# RAB5b Ras-related protein Rab-5B, Plasmodium falciparum [Q76NM7]

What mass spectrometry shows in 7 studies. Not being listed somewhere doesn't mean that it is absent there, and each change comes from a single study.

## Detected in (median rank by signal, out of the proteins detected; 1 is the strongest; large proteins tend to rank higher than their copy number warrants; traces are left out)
stage V gametocytes: no. 65 of 2300 (1 study)
gametocytes: no. 900 of 3300 (2 studies, 450 to 1400)
ookinetes: no. 920 of 1400 (1 study)
asexual blood stage (Plasmodium falciparum with Homo sapiens): no. 1900 of 5900 (1 study)
cultured cells: no. 1800 of 3800 (2 studies, 1300 to 2300)

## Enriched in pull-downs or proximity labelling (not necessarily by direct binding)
streptavidin pull-downs from PfFBXO1-TurboID Plasmodium falciparum schizonts | PfFBXO1-TurboID with biotin vs without biotin | quantified only in biotin (n=3)